# Halobacterium salinarum NRC-1 cell envelope proteins after brine acclimation, brine incubation and UV irradiation

Halobacterium salinarum is an extremely halophilic archaeon used here as a model for the microbial remains that might persist in ancient brines on Earth or Mars. Cultures were acclimated stepwise to a simulated Early Earth brine before growth to stationary phase. Their cell envelopes were then purified on a sucrose gradient, incubated in a second, chaotropic Early Earth brine and exposed to UV light from a solar simulator. Membrane proteins were then extracted and identified by shotgun proteomics.

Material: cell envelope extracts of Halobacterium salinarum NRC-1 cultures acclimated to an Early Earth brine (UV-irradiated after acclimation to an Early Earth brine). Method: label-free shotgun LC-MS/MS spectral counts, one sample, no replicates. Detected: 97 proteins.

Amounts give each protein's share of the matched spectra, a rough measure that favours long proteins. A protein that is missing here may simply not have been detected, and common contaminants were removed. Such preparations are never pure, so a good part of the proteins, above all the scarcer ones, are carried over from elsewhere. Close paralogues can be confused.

| rank | gene | protein | abundance (ppm) |
| --- | --- | --- | --- |
| 1 | dppA | Dipeptide ABC transporter dipeptide-binding | 66000 |
| 2 | csg | Cell surface glycoprotein | 64000 |
| 3 | ugpB | ABC-type transport system periplasmic substrate-binding protein (Probable substrateglycerol-3-phosphate) | 45000 |
| 4 | htr1 | Sensory rhodopsin I transducer | 43000 |
| 5 | ids | Bifunctional short chain isoprenyl diphosphate synthase | 43000 |
| 6 | yqgG | ABC-type transport system periplasmicsubstrate-binding protein (Probable substrate phosphate) | 42000 |
| 7 | dppD | Dipeptide ABC transporter ATP-binding | 33000 |
| 8 | tsgA | ABC-type transport system periplasmicsubstrate-binding protein (Probable substrate sugar) | 26000 |
| 9 | htr6 | Htr6 transducer | 25000 |
| 10 | cosT | Transducer protein CosT | 25000 |
| 11 | VNG_0303G | Archaeal Lon protease | 25000 |
| 12 | basT | Transducer protein BasT | 15000 |
| 13 | VNG_0001H | CARDB domain-containing protein | 14000 |
| 14 | hpb | ABC-type transport system periplasmic substrate-binding protein (Probable substratephosphate/phosphonate) | 14000 |
| 15 | ibp | ABC-type transport system periplasmicsubstrate-binding protein | 12000 |
| 16 | imp | Immunogenic protein | 12000 |
| 17 | fbr | Cytochrome-like protein | 12000 |
| 18 | secD | Protein-export membrane protein SecD | 12000 |
| 19 | VNG_6297C | PQQ repeat protein | 12000 |
| 20 | thiB1 | ABC-type transport system periplasmicsubstrate-binding protein (Probable substrate thiamine) | 12000 |
| 21 | flaA1a | Flagellin A1 | 11000 |
| 22 | edp | Proteinase IV homolog | 11000 |
| 23 | pyrD | Dihydroorotate dehydrogenase (quinone) | 10000 |
| 24 | bop | Bacteriorhodopsin | 9200 |
| 25 | VNG_2549C | ABC-type transport system periplasmicsubstrate-binding protein | 9200 |
| 26 | pstA1 | Phosphate transport system permease protein PstA | 9200 |
| 27 | VNG_1475C | CARDB domain-containing protein | 9200 |
| 28 | VNG_1770C | UbiB family protein | 9200 |
| 29 | phoX | ABC-type transport system periplasmicsubstrate-binding protein (Probable substrate phosphate) | 8300 |
| 30 | VNG_0359C | Uncharacterized protein | 8300 |
| 31 | gvpA | Gas vesicle protein A1 | 8300 |
| 32 | VNG_1934H | Uncharacterized protein | 8300 |
| 33 | VNG_0992H | Uncharacterized protein | 8300 |
| 34 | pstC1 | Phosphate transport system permease protein | 7500 |
| 35 | petD | Cytochrome bc1 complex cytochrome b/c subunit | 7500 |
| 36 | VNG_1250H | Uncharacterized protein | 7500 |
| 37 | htr14 | Htr14 transducer | 7500 |
| 38 | VNG_6268C | OPT family transport protein | 6700 |
| 39 | cbaA | Ba3-type terminal oxidase subunit I | 6700 |
| 40 | tot | dolichyl-phosphooligosaccharide-protein glycotransferase | 6700 |
| 41 | petA | Cytochrome bc1 complex Rieske iron-sulfurprotein | 6700 |
| 42 | mrpE | Mrp-type sodium/proton antiporter system subunit | 6700 |
| 43 | flaB1 | Flagellin B1 | 6700 |
| 44 | ush | 5'-nucleotidase family hydrolase | 6700 |
| 45 | VNG_0794G | Chemotactic signal transduction systemperiplasmic substrate-binding protein | 6700 |
| 46 | VNG_1538H | Uncharacterized protein | 5800 |
| 47 | secY | Protein translocase subunit SecY | 5800 |
| 48 | hcpE | Halocyanin HcpE | 5800 |
| 49 | yjlD | NADH dehydrogenase | 5800 |
| 50 | htr2 | Sensory rhodopsin II transducer | 5800 |
| 51 | pibD | Prepilin/prearchaellin peptidase | 5800 |
| 52 | dppC2 | ABC-type transport system permease protein(Probable substrate dipeptide/oligopeptide) | 5800 |
| 53 | hlp | DUF21/CBS domain protein | 5800 |
| 54 | VNG_2282C | Thioredoxin domain-containing protein | 5800 |
| 55 | secF | Protein-export membrane protein SecF | 5000 |
| 56 | VNG_0617H | GATase domain protein | 5000 |
| 57 | flaA2 | Flagellin A2 | 5000 |
| 58 | VNG_2678H | Secreted glycoprotein | 5000 |
| 59 | pstC2 | Phosphate transport system permease protein | 5000 |
| 60 | proX | ABC transporter | 5000 |
| 61 | VNG_0005H | Oligosaccharyl transferase STT3 N-terminal domain-containing protein | 4200 |
| 62 | VNG_6251H | DUF2078 family protein | 4200 |
| 63 | VNG_2509H | Uncharacterized protein | 4200 |
| 64 | cbaB | Ba3-type terminal oxidase subunit II | 4200 |
| 65 | yusZ3 | Oxidoreductase | 4200 |
| 66 | mrpD2 | Mrp-type sodium/proton antiporter system subunitD2 | 4200 |
| 67 | nuoL | F420H2:quinone oxidoreductase chain L | 4200 |
| 68 | fer5 | Ferredoxin (2Fe-2S) | 4200 |
| 69 | VNG_1744H | ZIP family metal transporter | 4200 |
| 70 | pstB2 | Phosphate import ATP-binding protein PstB 2 | 4200 |
| 71 | VNG_0404H | Uncharacterized protein | 4200 |
| 72 | VNG_0675C | Alpha/beta hydrolase fold protein | 3300 |
| 73 | hcpA | Halocyanin HcpA | 3300 |
| 74 | VNG_1355H | DUF304 domain protein | 3300 |
| 75 | VNG_0727C | MATE efflux family protein | 3300 |
| 76 | pstA2 | Phosphate transport system permease protein PstA | 3300 |
| 77 | htpX | Protease HtpX homolog | 3300 |
| 78 | htr4 | Transducer protein Htr4 | 3300 |
| 79 | VNG_2019C | M50 family metalloprotease | 3300 |
| 80 | VNG_2068C | Kef-type transport system | 3300 |
| 81 | VNG_6296C | Vng6296c | 3300 |
| 82 | flaB3 | Flagellin B3 | 3300 |
| 83 | nuoH | NADH dehydrogenase-like complex subunit H | 3300 |
| 84 | VNG_0585H | Uncharacterized protein | 3300 |
| 85 | tatA | Sec-independent protein translocase proteinTatA | 2500 |
| 86 | VNG_2168C | Zinc metalloprotease | 2500 |
| 87 | coxA2 | Cytochrome c oxidase polypeptide 1 | 2500 |
| 88 | cyb | Cytochrome b6 | 2500 |
| 89 | htr8 | Htr8 transducer | 2500 |
| 90 | nhaC1 | Na+/H+ antiporter | 2500 |
| 91 | VNG_0759H | Lipoprotein | 2500 |
| 92 | VNG_1476C | RND superfamily permease | 2500 |
| 93 | VNG_1657H | DUF7490 domain-containing protein | 2500 |
| 94 | VNG_2539H | Uncharacterized protein | 2500 |
| 95 | aph | Alkaline phosphatase | 2500 |
| 96 | VNG_2320G | Iron-sulfur protein (4Fe-4S) | 2500 |
| 97 | VNG_0537C | TRAP-type transport system permease protein | 2500 |

The most frequently detected proteins are substrate-binding subunits of ABC transporters, such as the dipeptide-binding DppA, together with the S-layer cell surface glycoprotein and several membrane-bound chemotaxis transducers, including Htr1, CosT and BasT. The values are each protein's percentage share of the spectra, not absolute amounts. UV exposure degrades envelope proteins unevenly, so relative levels may partly reflect which proteins resisted the irradiation rather than their native abundance.